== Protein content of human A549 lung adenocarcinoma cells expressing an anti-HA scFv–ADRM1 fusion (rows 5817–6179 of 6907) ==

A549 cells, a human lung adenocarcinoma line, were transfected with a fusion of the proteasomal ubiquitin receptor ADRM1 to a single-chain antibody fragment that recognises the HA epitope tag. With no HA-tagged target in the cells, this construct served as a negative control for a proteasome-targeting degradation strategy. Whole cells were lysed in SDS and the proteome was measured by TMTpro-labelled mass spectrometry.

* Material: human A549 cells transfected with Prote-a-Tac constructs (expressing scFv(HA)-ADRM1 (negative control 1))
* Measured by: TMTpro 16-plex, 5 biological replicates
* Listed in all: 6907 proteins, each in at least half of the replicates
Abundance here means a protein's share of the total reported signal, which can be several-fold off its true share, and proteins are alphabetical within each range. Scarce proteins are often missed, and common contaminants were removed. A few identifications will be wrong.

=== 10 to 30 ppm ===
* ADCK5 [Q3MIX3]
* ADGRE5 [P48960]
* AEBP2 [Q6ZN18]
* AGPAT2 [O15120]
* AIRIM [Q9NX04]
* ALG8 [Q9BVK2]
* ALS2 [Q96Q42]
* AMN1 [Q8IY45]
* ANGEL1 [Q9UNK9]
* ANGEL2 [Q5VTE6]
* ANK3 [Q12955]
* ANKIB1 [Q9P2G1]
* ANKRD40 [Q6AI12]
* ANKRD50 [Q9ULJ7]
* AP1G2 [O75843]
* AP3S2 [P59780]
* AP5M1 [Q9H0R1]
* ARB2A [Q8WUF8]
* ARHGAP39 [Q9C0H5]
* ARHGEF26 [Q96DR7]
* ATG13 [O75143]
* ATP11A [P98196]
* ATP5PF [P18859]
* ATPAF2 [Q8N5M1]
* BARGIN [Q6ZT62]
* BAZ2B [Q9UIF8]
* BCAT1 [P54687]
* BCKDHB [P21953]
* BCL2L2 [Q92843]
* BLOC1S2 [Q6QNY1]
* BLOC1S4 [Q9NUP1]
* BLTP3A [Q6BDS2]
* BNIP2 [Q12982]
* BRK1 [Q8WUW1]
* CACUL1 [Q86Y37]
* CCDC138 [Q96M89]
* CCDC71 [Q8IV32]
* CCDC90B [Q9GZT6]
* CCND1 [P24385]
* CCP110 [O43303]
* CD151 [P48509]
* CDC45 [O75419]
* CENPP [Q6IPU0]
* CEP164 [Q9UPV0]
* CEPT1 [Q9Y6K0]
* CIR1 [Q86X95]
* CIZ1 [Q9ULV3]
* CLEC16A [Q2KHT3]
* CLK1 [P49759]
* CLK3 [P49761]
* CLN3 [Q13286]
* CNOT8 [Q9UFF9]
* COPRS [Q9NQ92]
* CPNE8 [Q86YQ8]
* CREG1 [O75629]
* CRTC3 [Q6UUV7]
* CYBRD1 [Q53TN4]
* DEGS1 [O15121]
* DENND5A [Q6IQ26]
* DGKZ [Q13574]
* DIPK2A [Q8NDZ4]
* DNTTIP1 [Q9H147]
* DROSHA [Q9NRR4]
* DTWD1 [Q8N5C7]
* ENOSF1 [Q7L5Y1]
* ENTPD5 [O75356]
* EPS8L3 [Q8TE67]
* FADD [Q13158]
* FAM13A [O94988]
* FBRSL1 [Q9HCM7]
* FBXO9 [Q9UK97]
* FER [P16591]
* FIG4 [Q92562]
* GALNT11 [Q8NCW6]
* GARRE1 [O15063]
* GDPD1 [Q8N9F7]
* GGACT [Q9BVM4]
* GGCX [P38435]
* GGT7 [Q9UJ14]
* GLIPR2 [Q9H4G4]
* GLUL [P15104]
* GNPDA2 [Q8TDQ7]
* GON7 [Q9BXV9]
* GORAB [Q5T7V8]
* GPATCH2 [Q9NW75]
* GXYLT1 [Q4G148]
* GYG2 [O15488]
* HAVCR1 [Q96D42]
* HINT3 [Q9NQE9]
* HIRA [P54198]
* HOOK1 [Q9UJC3]
* HOXB8 [P17481]
* HSPA1L [P34931]
* IFITM3 [Q01628]
* IFT43 [Q96FT9]
* IRAK4 [Q9NWZ3]
* ISCA1 [Q9BUE6]
* ISOC2 [Q96AB3]
* ITM2B [Q9Y287]
* IVNS1ABP [Q9Y6Y0]
* JMJD8 [Q96S16]
* KANSL1 [Q7Z3B3]
* KBTBD11 [O94819]
* KCTD18 [Q6PI47]
* KDM4A [O75164]
* KIRREL1 [Q96J84]
* KMT2C [Q8NEZ4]
* LARP6 [Q9BRS8]
* LGALSL [Q3ZCW2]
* LIAT1 [Q6ZQX7]
* LPIN2 [Q92539]
* LRP6 [O75581]
* LRRC1 [Q9BTT6]
* LRRC42 [Q9Y546]
* MAP3K4 [Q9Y6R4]
* MAPDA [Q6DHV7]
* MARCHF5 [Q9NX47]
* MED11 [Q9P086]
* METTL15 [A6NJ78]
* MGRN1 [O60291]
* MKNK1 [Q9BUB5]
* MLLT1 [Q03111]
* MLX [Q9UH92]
* MMS22L [Q6ZRQ5]
* MRPS21 [P82921]
* MRPS24 [Q96EL2]
* MTMR10 [Q9NXD2]
* MTRF1 [O75570]
* MVB12A [Q96EY5]
* MYO9A [B2RTY4]
* MYORG [Q6NSJ0]
* NAAA [Q02083]
* NAT1 [P18440]
* NAV1 [Q8NEY1]
* NDRG4 [Q9ULP0]
* NDUFAF1 [Q9Y375]
* NFX1 [Q12986]
* NISCH [Q9Y2I1]
* NKIRAS2 [Q9NYR9]
* NPAT [Q14207]
* NRBF2 [Q96F24]
* NSUN6 [Q8TEA1]
* OXLD1 [Q5BKU9]
* P4HTM [Q9NXG6]
* PADI2 [Q9Y2J8]
* PASK [Q96RG2]
* PEAK1 [Q9H792]
* PEDS1 [A5PLL7]
* PLCB1 [Q9NQ66]
* POLR2I [P36954]
* POLR3G [O15318]
* POMGNT1 [Q8WZA1]
* POMK [Q9H5K3]
* PPP1R35 [Q8TAP8]
* PREX1 [Q8TCU6]
* PRKACB [P22694]
* PRKX [P51817]
* PTGES [O14684]
* PTRH1 [Q86Y79]
* PXMP2 [Q9NR77]
* RAB33B [Q9H082]
* RAD17 [O75943]
* RBM23 [Q86U06]
* REEP6 [Q96HR9]
* RELB [Q01201]
* RFX7 [Q2KHR2]
* RGP1 [Q92546]
* RIMOC1 [A6NDU8]
* RLIG1 [Q8N999]
* RNF121 [Q9H920]
* RNF169 [Q8NCN4]
* RNF170 [Q96K19]
* RNF220 [Q5VTB9]
* ROGDI [Q9GZN7]
* RPAIN [Q86UA6]
* RPS6KB2 [Q9UBS0]
* S100A9 [P06702]
* SATB2 [Q9UPW6]
* SDK2 [Q58EX2]
* SECISBP2 [Q96T21]
* SECISBP2L [Q93073]
* SENP1 [Q9P0U3]
* SENP2 [Q9HC62]
* SETMAR [Q53H47]
* SEZ6L2 [Q6UXD5]
* SGK2 [Q9HBY8]
* SGO2 [Q562F6]
* SIAE [Q9HAT2]
* SIK3 [Q9Y2K2]
* SIPA1L2 [Q9P2F8]
* SKA1 [Q96BD8]
* SLC20A2 [Q08357]
* SLC25A28 [Q96A46]
* SLC35F6 [Q8N357]
* SLX4 [Q8IY92]
* SMTN [P53814]
* SMURF1 [Q9HCE7]
* SNAP25 [P60880]
* SNAPIN [O95295]
* SP2 [Q02086]
* SPA17 [Q15506]
* ST3GAL5 [Q9UNP4]
* STK25 [O00506]
* STK32C [Q86UX6]
* STK35 [Q8TDR2]
* SUV39H2 [Q9H5I1]
* SYNGR3 [O43761]
* SYNJ1 [O43426]
* SZT2 [Q5T011]
* TAF5L [O75529]
* TAF9 [Q16594]
* TATDN3 [Q17R31]
* TDRP [Q86YL5]
* TEDC1 [Q86SX3]
* TGFB2 [P61812]
* TGFBI [Q15582]
* TIMM29 [Q9BSF4]
* TMBIM1 [Q969X1]
* TMEM168 [Q9H0V1]
* TMEM259 [Q4ZIN3]
* TMEM263 [Q8WUH6]
* TNFAIP8 [O95379]
* TOMM7 [Q9P0U1]
* TP53I11 [O14683]
* TRAM2 [Q15035]
* TRIM11 [Q96F44]
* TRIM27 [P14373]
* TRIT1 [Q9H3H1]
* TSPAN6 [O43657]
* TTYH3 [Q9C0H2]
* TXNDC15 [Q96J42]
* TYK2 [P29597]
* UBA7 [P41226]
* UBE2R2 [Q712K3]
* UBR3 [Q6ZT12]
* USP46 [P62068]
* VPS13B [Q7Z7G8]
* VPS8 [Q8N3P4]
* VSIR [Q9H7M9]
* WASHC2A [Q641Q2]
* WDSUB1 [Q8N9V3]
* YBEY [P58557]
* YBX2 [Q9Y2T7]
* YEATS2 [Q9ULM3]
* YPEL5 [P62699]
* ZBTB4 [Q9P1Z0]
* ZCCHC7 [Q8N3Z6]
* ZKSCAN8 [Q15776]
* ZNF106 [Q9H2Y7]
* ZNF362 [Q5T0B9]
* ZNF714 [Q96N38]

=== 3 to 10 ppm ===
* ABCD4 [O14678]
* ABRACL [Q9P1F3]
* ACTBL2 [Q562R1]
* AGA [P20933]
* AGGF1 [Q8N302]
* AGPAT4 [Q9NRZ5]
* AKR1C4 [P17516]
* AMMECR1 [Q9Y4X0]
* ATP13A3 [Q9H7F0]
* ATXN1L [P0C7T5]
* BORCS7 [Q96B45]
* CCDC32 [Q9BV29]
* CCNT2 [O60583]
* CHFR [Q96EP1]
* CHSY1 [Q86X52]
* COL2A1 [P02458]
* COX11 [Q9Y6N1]
* CRABP2 [P29373]
* CTDNEP1 [O95476]
* DCTN5 [Q9BTE1]
* DNAJC25 [Q9H1X3]
* DNAL1 [Q4LDG9]
* ELP5 [Q8TE02]
* ENPP1 [P22413]
* EPG5 [Q9HCE0]
* ERO1B [Q86YB8]
* FAM133B [Q5BKY9]
* FANCA [O15360]
* FBXO3 [Q9UK99]
* FCGRT [P55899]
* FLVCR2 [Q9UPI3]
* FPGS [Q05932]
* FSD1 [Q9BTV5]
* FZD6 [O60353]
* FZR1 [Q9UM11]
* GEMIN2 [O14893]
* GMEB1 [Q9Y692]
* GPBP1 [Q86WP2]
* GTPBP2 [Q9BX10]
* HJURP [Q8NCD3]
* HYCC1 [Q9BYI3]
* ID1 [P41134]
* IFT70A [Q86WT1]
* INPP1 [P49441]
* JUND [P17535]
* KAT2B [Q92831]
* KCNAB2 [Q13303]
* KDM4B [O94953]
* KRIT1 [O00522]
* LAGE3 [Q14657]
* LARP1B [Q659C4]
* LETMD1 [Q6P1Q0]
* MAN2B2 [Q9Y2E5]
* MECR [Q9BV79]
* MED21 [Q13503]
* MFGE8 [Q08431]
* MFSD8 [Q8NHS3]
* MGAT2 [Q10469]
* MLF1 [P58340]
* MTHFSD [Q2M296]
* MTMR14 [Q8NCE2]
* NAA40 [Q86UY6]
* NAT9 [Q9BTE0]
* NCKIPSD [Q9NZQ3]
* NCOA4 [Q13772]
* NEFL [P07196]
* NEK2 [P51955]
* NFYB [P25208]
* NUDT4B [A0A024RBG1]
* OSBPL5 [Q9H0X9]
* OXNAD1 [Q96HP4]
* PACC1 [Q9H813]
* PCMTD1 [Q96MG8]
* PEX11B [O96011]
* PLEKHA4 [Q9H4M7]
* PODXL [O00592]
* POGLUT3 [Q7Z4H8]
* POLG2 [Q9UHN1]
* PPP1R16A [Q96I34]
* PPP2R2D [Q66LE6]
* PTTG1 [O95997]
* PUDP [Q08623]
* RAB31 [Q13636]
* RBMXL1 [Q96E39]
* RGS17 [Q9UGC6]
* RIPK4 [P57078]
* RNF41 [Q9H4P4]
* SEMA3C [Q99985]
* SENP7 [Q9BQF6]
* SERGEF [Q9UGK8]
* SLC4A4 [Q9Y6R1]
* SMIM26 [A0A096LP01]
* SPG11 [Q96JI7]
* STX2 [P32856]
* SVIP [Q8NHG7]
* SYNPO2 [Q9UMS6]
* TBPL1 [P62380]
* TMPPE [Q6ZT21]
* TNS2 [Q63HR2]
* TRAF3 [Q13114]
* TRIQK [Q629K1]
* TTC12 [Q9H892]
* TTC33 [Q6PID6]
* TTC8 [Q8TAM2]
* TUFT1 [Q9NNX1]
* UBAC1 [Q9BSL1]
* UBTD2 [Q8WUN7]
* UNC119 [Q13432]
* WEE1 [P30291]
* ZBTB8OS [Q8IWT0]
* ZNF507 [Q8TCN5]
* ZNF644 [Q9H582]